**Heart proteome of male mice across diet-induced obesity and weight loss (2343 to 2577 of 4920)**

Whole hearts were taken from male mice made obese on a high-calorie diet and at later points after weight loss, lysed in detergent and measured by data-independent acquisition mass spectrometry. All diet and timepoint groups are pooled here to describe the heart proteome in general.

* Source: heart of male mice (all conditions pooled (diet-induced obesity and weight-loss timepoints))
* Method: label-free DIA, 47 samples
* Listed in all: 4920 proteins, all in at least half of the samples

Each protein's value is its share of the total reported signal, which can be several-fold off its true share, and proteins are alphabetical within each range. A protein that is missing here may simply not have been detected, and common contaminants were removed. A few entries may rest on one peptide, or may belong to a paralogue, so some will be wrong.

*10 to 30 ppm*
ATP-binding cassette sub-family F member 1 (Abcf1); Lysophosphatidylserine lipase ABHD12 (Abhd12); BRISC complex subunit Abraxas 2 (Abraxas2); ATP-citrate synthase (Acly); Acyl-coenzyme A synthetase ACSM5, mitochondrial (Acsm5); N(4)-(beta-N-acetylglucosaminyl)-L-asparaginase (Aga); Angiotensinogen (Agt); Putative adenosylhomocysteinase 3 (Ahcyl2); Mitochondrial 10-formyltetrahydrofolate dehydrogenase (Aldh1l2); Ankyrin repeat and SAM domain-containing protein 1A (Anks1a); Aminopeptidase N (Anpep); Apolipoprotein A-II (Apoa2); ADP-ribosylation factor-like protein 3 (Arl3); Arpin (Arpin); Ubiquitin-like-conjugating enzyme ATG3 (Atg3); V-type proton ATPase 116 kDa subunit a 1 (Atp6v0a1); V-type proton ATPase subunit C 1 (Atp6v1c1); Probable phospholipid-transporting ATPase IIA (Atp9a); B-cell receptor-associated protein 29 (Bcap29); UPF0696 protein C11orf68 homolog (Bles03); Vesicle transport protein SEC20 (Bnip1).
BLOC-1-related complex subunit 6 (Borcs6); Butyrophilin-like protein 9 (Btnl9); Voltage-dependent L-type calcium channel subunit alpha-1C (Cacna1c); Calcium/calmodulin-dependent protein kinase type 1 (Camk1); Chromobox protein homolog 3 (Cbx3); Cell cycle and apoptosis regulator protein 2 (Ccar2); CUGBP Elav-like family member 1 (Celf1); Calcineurin B homologous protein 1 (Chp1); Cytoskeleton-associated protein 5 (Ckap5); Calponin-3 (Cnn3); Bifunctional coenzyme A synthase (Coasy); Conserved oligomeric Golgi complex subunit 2 (Cog2); Catechol O-methyltransferase domain-containing protein 1 (Comtd1); Cytochrome c oxidase assembly protein COX16 homolog, mitochondrial (Cox16); Copine-1 (Cpne1); Protein disulfide isomerase Creld1 (Creld1); Cathepsin Z (Ctsz); Cytochrome c, testis-specific (Cyct); Putative ATP-dependent RNA helicase Pl10 (D1Pas1); Dynactin subunit 6 (Dctn6); D-aspartate oxidase (Ddo).
Diablo IAP-binding mitochondrial protein (Diablo); DnaJ homolog subfamily C member 28 (Dnajc28); DnaJ homolog subfamily C member 3 (Dnajc3); DnaJ homolog subfamily C member 30, mitochondrial (Dnajc30); Deoxyhypusine hydroxylase (Dohh); Protein Dr1 (Dr1); Developmentally-regulated GTP-binding protein 2 (Drg2); Dual specificity phosphatase 28 (Dusp28); Nondiscriminating glutamyl-tRNA synthetase EARS2, mitochondrial (Ears2); Selenocysteine-specific elongation factor (Eefsec); Eukaryotic translation initiation factor 1A, X-chromosomal (Eif1ax); Translation initiation factor eIF2B subunit delta (Eif2b4); Eukaryotic translation initiation factor 2 subunit 2 (Eif2s2); Eukaryotic translation initiation factor 5B (Eif5b); Ectonucleoside triphosphate diphosphohydrolase 1 (Entpd1); Laforin (Epm2a); Endothelial cell-selective adhesion molecule (Esam); Extended synaptotagmin-2 (Esyt2); Exocyst complex component 8 (Exoc8); Junctional adhesion molecule A (F11r); Protein FAM234A (Fam234a).
Fatty acid synthase (Fasn); F-box only protein 40 (Fbxo40); Peptidyl-prolyl cis-trans isomerase FKBP8 (Fkbp8); Flavin-containing monooxygenase 5 (Fmo5); Far upstream element-binding protein 1 (Fubp1); FYVE and coiled-coil domain-containing protein 1 (Fyco1); Lysosomal alpha-glucosidase (Gaa); Glutamyl-tRNA(Gln) amidotransferase subunit B, mitochondrial (Gatb); Lysophospholipase D GDPD1 (Gdpd1); Flap endonuclease GEN homolog 1 (Gen1); Glia maturation factor beta (Gmfb); Guanine nucleotide-binding protein subunit alpha-13 (Gna13); Guanine nucleotide-binding protein G(I)/G(S)/G(O) subunit gamma-11 (Gng11); Glucosamine-6-phosphate deaminase 1 (Gnpda1); Glutathione S-transferase A2 (Gsta2); Glutathione S-transferase theta-3 (Gstt3); Guanylate cyclase soluble subunit beta-1 (Gucy1b1); Translation factor Guf1, mitochondrial (Guf1); Guanylate kinase (Guk1); Histone H2B type 2-E (H2bc21/H2bc26/H2bu2); Very-long-chain (3R)-3-hydroxyacyl-CoA dehydratase 2 (Hacd2).
Hepatoma-derived growth factor (Hdgf); Hydroxymethylglutaryl-CoA synthase, mitochondrial (Hmgcs2); High mobility group nucleosome-binding domain-containing protein 5 (Hmgn5); Heterogeneous nuclear ribonucleoprotein U-like protein 1 (Hnrnpul1); Protein Hook homolog 3 (Hook3); Homeodomain-only protein (Hopx); Interleukin enhancer-binding factor 2 (Ilf2); Inhibitor of carbonic anhydrase (Inhca); Phosphatidylinositol 3,4,5-trisphosphate 5-phosphatase 2 (Inppl1); Protein jagunal homolog 1 (Jagn1); Ketohexokinase (Khk); Kelch-like protein 40 (Klhl40); Importin subunit alpha-5 (Kpna1); LanC-like protein 2 (Lancl2); LETM1 domain-containing protein 1 (Letmd1); Legumain (Lgmn); Hormone-sensitive lipase (Lipe); Lipoyl amidotransferase LIPT1, mitochondrial (Lipt1); Leucine-rich repeat-containing protein 57 (Lrrc57); U6 snRNA-associated Sm-like protein LSm6 (Lsm6); Latent-transforming growth factor beta-binding protein 4 (Ltbp4).
LYR motif-containing protein 9 (Lyrm9); Lysozyme C-1 (Lyz1); Dual specificity mitogen-activated protein kinase kinase 1 (Map2k1); Mitogen-activated protein kinase 9 (Mapk9); Muscleblind-like protein 1 (Mbnl1); Methyltransferase-like 26 (Mettl26); Mitochondrial dynamics protein MID51 (Mief1); Ubiquitin carboxyl-terminal hydrolase MINDY-1 (Mindy1); Myeloid leukemia factor 2 (Mlf2); MOB kinase activator 2 (Mob2); Molybdenum cofactor biosynthesis protein 1 (Mocs1); Macrophage mannose receptor 1 (Mrc1); Small ribosomal subunit protein uS11m (Mrps11); Myotubularin (Mtm1); Myotrophin (Mtpn); MYG1 exonuclease (Myg1); Myosin light chain 4 (Myl4); N-acetylated-alpha-linked acidic dipeptidase 2 (Naalad2); Alpha-N-acetylgalactosaminidase (Naga); Gamma-soluble NSF attachment protein (Napg); NADH dehydrogenase (ubiquinone) complex I, assembly factor 6 (Ndufaf6).
Protein arginine methyltransferase NDUFAF7, mitochondrial (Ndufaf7); Serine/threonine-protein kinase Nek7 (Nek7); NHS-like protein 2 (Nhsl2); Neurolysin, mitochondrial (Nln); Neuroplastin (Nptn); Neuronal cell adhesion molecule (Nrcam); 5'(3')-deoxyribonucleotidase, cytosolic type (Nt5c); UDP-N-acetylglucosamine--peptide N-acetylglucosaminyltransferase 110 kDa subunit (Ogt); Polyadenylate-binding protein-interacting protein 1 (Paip1); Protein mono-ADP-ribosyltransferase PARP4 (Parp4); Retinal rod rhodopsin-sensitive cGMP 3',5'-cyclic phosphodiesterase subunit delta (Pde6d); Platelet endothelial cell adhesion molecule (Pecam1); Protein PET100 homolog, mitochondrial (Pet100); Peroxisomal membrane protein 11B (Pex11b); Prefoldin subunit 5 (Pfdn5); Profilin-3 (Pfn3); Phosphopentomutase (Pgm2); Phospholipase B-like 1 (Plbd1); Phospholipid phosphatase 3 (Plpp3); Peptidyl-prolyl cis-trans isomerase-like 1 (Ppil1); Inositol hexakisphosphate and diphosphoinositol-pentakisphosphate kinase 2 (Ppip5k2).
RelA-associated inhibitor (Ppp1r13l); Protein phosphatase 1 regulatory subunit 14C (Ppp1r14c); Protein phosphatase 1 regulatory subunit 21 (Ppp1r21); Bone marrow proteoglycan (Prg2); cGMP-dependent protein kinase 1 (Prkg1); Serine/threonine-protein kinase PRP4 homolog (Prp4k); Protein PRRC2B (Prrc2b); Proteasome activator complex subunit 4 (Psme4); Poly(U)-binding-splicing factor PUF60 (Puf60); Apoptosis-associated speck-like protein containing a CARD (Pycard); Uncharacterized protein C15orf61 homolog (Q0VG49); Uncharacterized protein FLJ45252 homolog (Q6PIU9); UPF0235 protein C15orf40 homolog (Q9CRC3); Rab11 family-interacting protein 5 (Rab11fip5); RNA-binding protein Raly (Raly); Ras-related protein Rap-2b (Rap2b); Histone-binding protein RBBP4 (Rbbp4); RNA-binding motif, single-stranded-interacting protein 3 (Rbms3/Rbms1); RIPOR family member 3 (Ripor3); Small ribosomal subunit protein uS19 (Rps15); Protein S100-A9 (S100a9).
Scaffold attachment factor B1 (Safb); Small COPII coat GTPase SAR1A (Sar1a); Secretory carrier-associated membrane protein 3 (Scamp3); Protein SEC13 homolog (Sec13); SEC23-interacting protein (Sec23ip); Protein transport protein Sec61 subunit alpha isoform 1 (Sec61a1); Ethanolaminephosphotransferase 1 (Selenoi); Septin-4 (Septin4); Septin-8 (Septin8); Alpha-1-antitrypsin 1-1 (Serpina1a); Sodium-dependent phosphate transporter 2 (Slc20a2); Tricarboxylate transport protein, mitochondrial (Slc25a1); Mitochondrial glutathione transporter SLC25A40 (Slc25a40); Amino acid transporter heavy chain SLC3A2 (Slc3a2); STE20-like serine/threonine-protein kinase (Slk); Stromal membrane-associated protein 2 (Smap2); Structural maintenance of chromosomes protein 1A (Smc1a); Essential MCU regulator, mitochondrial (Smdt1); WD40 repeat-containing protein SMU1 (Smu1); N-lysine methyltransferase SMYD2 (Smyd2); Gamma-synuclein (Sncg).
U1 small nuclear ribonucleoprotein A (Snrpa); U2 small nuclear ribonucleoprotein A' (Snrpa1); Beta-2-syntrophin (Sntb2); Sorting nexin-9 (Snx9); Vinexin (Sorbs3); Translocon-associated protein subunit gamma (Ssr3); Stabilin-1 (Stab1); Signal transducer and activator of transcription 1 (Stat1); Striatin (Strn); TBC1 domain family member 24 (Tbc1d24); TBC1 domain family member 4 (Tbc1d4); Dimethyladenosine transferase 1, mitochondrial (Tfb1m); Threonine synthase-like 2 (Thnsl2); Cytotoxic granule associated RNA binding protein TIA1 (Tia1); TIP41-like protein (Tiprl); Transmembrane emp24 domain-containing protein 1 (Tmed1); Transmembrane protein 106B (Tmem106b); Transmembrane protein 205 (Tmem205); Transmembrane protein 242 (Tmem242); Tumor protein p63-regulated gene 1-like protein (Tprg1l); Transformer-2 protein homolog alpha (Tra2a).
E3 ubiquitin-protein ligase TRIM23 (Trim23); Multifunctional methyltransferase subunit TRM112-like protein (Trmt112); Translin (Tsn); Thiosulfate sulfurtransferase/rhodanese-like domain-containing protein 3 (Tstd3); Tubulin--tyrosine ligase-like protein 12 (Ttll12); Tubulin polyglutamylase TTLL7 (Ttll7); Tubulin alpha chain-like 3 (Tubal3); Thioredoxin domain-containing protein 5 (Txndc5); Thioredoxin domain-containing protein 9 (Txndc9); Ubiquilin-2 (Ubqln2); Ubiquilin-4 (Ubqln4); Ubiquinol-cytochrome c reductase complex assembly factor 5 (Uqcc5); Ubiquitin carboxyl-terminal hydrolase 15 (Usp15); Vesicle-associated membrane protein 8 (Vamp8); Vasodilator-stimulated phosphoprotein (Vasp); Very low-density lipoprotein receptor (Vldlr); Vacuolar protein-sorting-associated protein 25 (Vps25); Vacuolar protein sorting-associated protein 26B (Vps26b); Vacuolar protein sorting-associated protein 37C (Vps37c); Vacuolar protein sorting-associated protein 4B (Vps4b); Vacuolar protein sorting-associated protein VTA1 homolog (Vta1).
Methylosome protein WDR77 (Wdr77); WD repeat and SOCS box-containing protein 2 (Wsb2); Abscission/NoCut checkpoint regulator (Zfyve19); CAAX prenyl protease 1 homolog (Zmpste24).